== ehbp-1 (EH (Eps-15-homology) domain Binding Protein family) in Caenorhabditis elegans ==

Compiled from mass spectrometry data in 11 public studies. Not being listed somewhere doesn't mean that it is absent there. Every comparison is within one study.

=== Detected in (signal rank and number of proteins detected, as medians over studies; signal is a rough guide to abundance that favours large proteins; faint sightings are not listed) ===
gonad — no. 240 of 2700 (1 study)
young adult — no. 2200 of 5200 (2 studies, 1200 to 3200)
whole animal — no. 2400 of 5000 (3 studies, 2000 to 3300)
whole organism — no. 2300 of 4800 (4 studies, 2300 to 3300)

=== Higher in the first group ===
insoluble fraction of lysate from non-synchronized hsp-17 deletion Caenorhabditis elegans heated at 37 °C | added Sip1 vs no added chaperone | 2.2-fold (n=4)